== CCR4-NOT transcription complex subunit 11 (Cnot11) in Mus musculus ==

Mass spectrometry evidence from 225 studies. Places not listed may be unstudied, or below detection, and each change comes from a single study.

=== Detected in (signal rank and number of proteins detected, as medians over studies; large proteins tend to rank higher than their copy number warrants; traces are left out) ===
somites	no. 1500 of 7500 (1 study)
anterior presomitic mesoderm	no. 1600 of 7500 (1 study)
posterior presomitic mesoderm	no. 1600 of 7400 (1 study)
T-cell blasts	no. 1500 of 4100 (1 study)
oocytes	no. 1500 of 3600 (4 studies, 1300 to 1800)
MII oocytes	no. 1600 of 4200 (2 studies, 1400 to 1800)
CGR8 cells	no. 2000 of 6000 (1 study)
full-grown oocytes	no. 1500 of 3400 (1 study)
colon (Mus musculus with Citrobacter rodentium)	no. 1800 of 4700 (1 study)
nucleus accumbens	no. 2000 of 5400 (1 study)
oocytes and preimplantation embryos	no. 1400 of 2600 (1 study)
reticulocytes	no. 1400 of 2500 (1 study)
round spermatids	no. 2400 of 6100 (2 studies, 1900 to 2800)
spermatogonia	no. 2400 of 5900 (2 studies, 2300 to 2600)
spermatocytes	no. 2700 of 7000 (1 study)
blastocyst	no. 2300 of 5100 (2 studies, 2100 to 2400)
MutuDC cells	no. 2600 of 6400 (1 study)
LM3 cells	no. 2400 of 5800 (1 study)
embryo head	no. 2800 of 7400 (1 study)
Pfa1 cells	no. 2100 of 4100 (1 study)
peripheral nerve	no. 1800 of 2900 (1 study)
primary myoblasts	no. 2500 of 6000 (1 study)
primary neurons	no. 3200 of 9200 (1 study)
Th2 cells	no. 2900 of 7200 (2 studies, 2300 to 3500)
pelvis	no. 2600 of 6100 (1 study)
1-cell embryo	no. 1700 of 2500 (1 study)
forearm bone	no. 2800 of 6400 (1 study)
late 1-cell embryo	no. 2500 of 5200 (2 studies, 1600 to 3500)
pre-B cells	no. 1900 of 3100 (1 study)
glomeruli	no. 3500 of 9700 (1 study)
B16-F10 cells	no. 3100 of 7400 (1 study)
ML-1 cells	no. 3100 of 7100 (1 study)
AML cells	no. 2800 of 5600 (1 study)
pluripotent stem cells	no. 3100 of 7000 (1 study)
leukemia stem cells	no. 2900 of 6100 (2 studies, 2000 to 3800)
embryonic stem cells	no. 2700 of 5100 (22 studies, middle half 2200 to 3000)
CD8+ T cells	no. 3100 of 6800 (10 studies, middle half 2900 to 4000)
hematopoietic progenitor cells	no. 3200 of 6600 (1 study)
spinal cord macrophages	no. 3600 of 8400 (1 study)
testis	no. 3500 of 7800 (4 studies, 3300 to 4300)
bone marrow pro/pre-B cells	no. 2600 of 4200 (1 study)
lung neutrophils	no. 2600 of 4200 (1 study)
lung fibroblasts	no. 3400 of 7100 (1 study)
T cells	no. 3300 of 6800 (2 studies, 3200 to 3500)
MH22a cells	no. 3200 of 6300 (1 study)
activated B cells	no. 3600 of 7800 (2 studies, 3100 to 4100)
Hepa 1-6 cells	no. 3600 of 7800 (1 study)
gastruloids	no. 2900 of 5000 (1 study)
fetal liver HSPCs	no. 2500 of 3800 (1 study)
cytotoxic T cells	no. 3400 of 6600 (5 studies, 2800 to 3600)
thymus	no. 3800 of 7900 (2 studies, 3200 to 4400)
blood progenitor cells	no. 3900 of 8300 (1 study)
ovary	no. 3800 of 7900 (1 study)
BMA3.1A7 cells	no. 3200 of 5500 (1 study)
immortalized macrophages	no. 3100 of 4900 (1 study)
pancreatic cancer cells	no. 3700 of 7100 (1 study)
muscle stem cells	no. 3600 of 6900 (1 study)
small intestine	no. 3600 of 6900 (1 study)
NIH-3T3 cells	no. 3600 of 6800 (3 studies, 2500 to 4400)
cortical neurons	no. 3600 of 6500 (4 studies, 3200 to 4900)
Ba/F3 cells	no. 3200 of 5300 (2 studies, 3100 to 3300)
γδT17 cells	no. 3500 of 6100 (1 study)
CD4+ T cells	no. 3800 of 7100 (6 studies, 3400 to 4400)
bone marrow monocytes	no. 2900 of 4200 (1 study)
lung tumor	no. 3000 of 4400 (1 study)
cultured microglia	no. 3800 of 7000 (1 study)
lymph node T cells	no. 3800 of 7000 (1 study)
B16 cells	no. 3500 of 5600 (1 study)
retinal progenitor cells	no. 3200 of 4700 (1 study)
cortical neurons (Mus musculus with West Nile virus)	no. 3200 of 4800 (1 study)
embryonic fibroblasts	no. 3800 of 6700 (14 studies, middle half 3000 to 4300)
NSC-34 cells	no. 3700 of 6300 (1 study)
spinal cord stem cell cultures	no. 3300 of 4900 (1 study)
ileum	no. 3700 of 6100 (1 study)
kidney tubules	no. 3800 of 6600 (1 study)
activated splenocytes	no. 3400 of 5000 (1 study)
B cells	no. 3900 of 6800 (2 studies, 3100 to 4700)
bone marrow-derived macrophages	no. 4200 of 7800 (1 study)
MEF cells	no. 3400 of 5100 (1 study)
cardiac outflow tract	no. 3800 of 6200 (1 study)
bEnd.3 cells	no. 3600 of 5600 (1 study)
retina	no. 4000 of 6700 (4 studies, 3400 to 4800)
BV-2 cells	no. 3800 of 6200 (3 studies, 3600 to 4700)
embryo	no. 3600 of 5400 (2 studies, 3400 to 3800)
LLC cells	no. 3600 of 5500 (1 study)
Neuro-2a cells	no. 4200 of 7200 (2 studies, 4000 to 4300)
distal colon	no. 3800 of 6000 (1 study)
proximal colon	no. 3800 of 5900 (1 study)
hippocampal neurons	no. 4500 of 8000 (1 study)
spleen	no. 4500 of 8100 (5 studies, 3500 to 5100)
fibroblasts	no. 4000 of 6400 (2 studies, 2900 to 5100)
RAW264.7 cells	no. 4000 of 6200 (1 study)
mini-oocytes	no. 3900 of 6000 (1 study)
microglia	no. 4300 of 7200 (4 studies, 3100 to 6100)
immortalized bone marrow-derived macrophages	no. 4000 of 6300 (1 study)
liver	no. 4100 of 6400 (18 studies, middle half 3600 to 4600)
head	no. 3900 of 5800 (1 study)
striatum	no. 4900 of 8800 (1 study)
brown adipose tissue	no. 4300 of 6600 (2 studies, 3400 to 5100)
C2C12 cells	no. 4400 of 7200 (1 study)
colon epithelium (Mus musculus with Citrobacter rodentium)	no. 4200 of 6300 (1 study)
colon	no. 5000 of 8800 (3 studies, 4600 to 5500)
brain	no. 4600 of 7600 (7 studies, 2600 to 5300)
pancreas	no. 4600 of 7400 (2 studies, 4000 to 5100)
pancreatic islets	no. 4900 of 8500 (2 studies)
cerebral cortex	no. 4500 of 7200 (3 studies, 3200 to 5500)
hippocampus	no. 4600 of 7300 (5 studies, 3600 to 5000)
IMG microglial cells	no. 4700 of 7700 (2 studies, 4400 to 5100)
colon epithelial cells	no. 4500 of 6800 (3 studies, 2500 to 5100)
cerebellum	no. 4400 of 6700 (4 studies, 3700 to 4700)
liver sinusoidal endothelial cells	no. 4400 of 6500 (1 study)
intestinal epithelial cells	no. 4700 of 7300 (1 study)
podocytes	no. 4900 of 7400 (1 study)
dorsal root ganglion	no. 5300 of 8800 (2 studies, 5200 to 5400)
lung	no. 5200 of 8400 (3 studies, 3800 to 5700)
thalamus	no. 5400 of 8800 (1 study)
visceral adipose tissue	no. 5500 of 8700 (1 study)
subcutaneous adipose tissue	no. 5500 of 8700 (1 study)
kidney	no. 5300 of 7900 (5 studies, 1300 to 6400)

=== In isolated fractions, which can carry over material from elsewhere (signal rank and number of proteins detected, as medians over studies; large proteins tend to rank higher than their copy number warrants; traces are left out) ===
brain endothelial cells, extracellular vesicles	no. 840 of 4900 (1 study)
pluripotent stem cells, chromatin	no. 1500 of 5600 (1 study)

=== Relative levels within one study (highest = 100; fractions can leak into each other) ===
fractions of neural stem cells: cytosol 100, whole 85, nucleus 47

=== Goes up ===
immortalized bone-marrow-derived macrophages from mice | Pam3CSK4 (100 ng/mL, 6 h) vs untreated | 2.7-fold (n=3)
immortalized bone-marrow-derived macrophages from mice | extracellular Kdo2-lipid A (1 ng/mL, 24 h) vs untreated | 2.3-fold (n=3)
immortalized bone-marrow-derived macrophages from mice | transfected Kdo2-lipid A (1 ng/mL, 24 h) vs untreated | 2.2-fold (n=3)
immortalized bone-marrow-derived macrophages from mice | Pam3CSK4 priming then transfected Kdo2-lipid A vs untreated | 3.6-fold (n=3)
immortalized bone-marrow-derived macrophages from mice | Pam3CSK4 priming then transfected lipid IVa vs untreated | 3.4-fold (n=3)
immortalized mouse macrophages with CRISPR MARCKS knockout | LPS (6 h) vs untreated, in MARCKS knockout cells | 2.4-fold (n=3)
immortalized mouse macrophages with CRISPR MARCKS knockout | LPS (24 h) vs untreated, in MARCKS knockout cells | 2.2-fold (n=3)

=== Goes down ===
primary B cells from mouse lymph nodes | activated vs naive | 2-fold (n=3)
blastocysts from C57BL/6J female x PWK/PhJ male mice, cultured in vitro from 8-cell embryos vs full-grown oocytes of C57BL/6J female mice | blastocyst vs full-grown oocyte | 2.4-fold (n=2)
brain of C57BL/6J mice | 4 weeks vs 1 week of age | 1.5-fold (n=9)
mouse E14Tg2a embryonic stem cells | epiblast-like stem cells (72 h) vs 2iL ground state | 1.6-fold (n=3)
kidney of C57BL/6J mice | 4 weeks vs 1 week of age | 1.5-fold (n=10)
cultured primary mouse mast cells | IL-4 vs untreated | 1.5-fold (n=4)
cultured primary mouse mast cells | IgE and IL-4 vs untreated | 1.7-fold (n=4)
cultured primary mouse mast cells | IgE and IL-33 vs untreated | 1.5-fold (n=4)
cultured primary mouse mast cells | IL-4 and IL-33 vs untreated | 1.7-fold (n=4)
NIH 3T3 mouse fibroblasts embedded in 3D collagen type I matrices | anoxia vs normoxia, both in stiff collagen matrix | 3-fold (n=3)
testis of six-week-old male C57 mice | NHWD870 (4 mg/kg, 3 weeks) vs untreated | 1.4-fold (n=3)

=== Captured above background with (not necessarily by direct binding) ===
streptavidin pull-downs of BirA*-fusion proximity labeling in mouse embryonic fibroblasts (MEFs) | BirA*-Roquin-1 pull-down vs BirA* alone | 36-fold (n=4)
anti-FLAG pull-downs from Eif4a2-knockout mouse embryonic stem cells | FLAG-Eif4a2 isoform 1 pull-down vs empty FLAG vector | quantified only in Eif4a2 iso1 (n=3)
anti-FLAG pull-downs from Eif4a2-knockout mouse embryonic stem cells | FLAG-Eif4a2 PTC pull-down vs empty FLAG vector | quantified only in Eif4a2 PTC (n=3)
streptavidin pull-downs of biotinylated proteins from mouse RAW264.7 macrophage cells expressing TurboID | TurboID-TTP pull-down vs TurboID alone, both after LPS for 4 h | 6.8-fold (n=3)
streptavidin pull-downs of biotinylated proteins from mouse RAW264.7 macrophage cells expressing TurboID | TurboID-TTP pull-down vs TurboID alone, both after epoxomicin for 4 h | 3.1-fold (n=3)

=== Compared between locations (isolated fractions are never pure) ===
Mus musculus nuclear extract | kidney vs liver, ZT7 | 2.1-fold lower (n=3)
mouse neural stem cells | nucleus vs whole cell input | 1.8-fold lower (n=4)
mouse neural stem cells | nucleus vs cytosol | 2.1-fold lower (n=4)
Mus musculus T-cell blasts | exosomes vs parental cell lysate | 1.8-fold higher (n=3)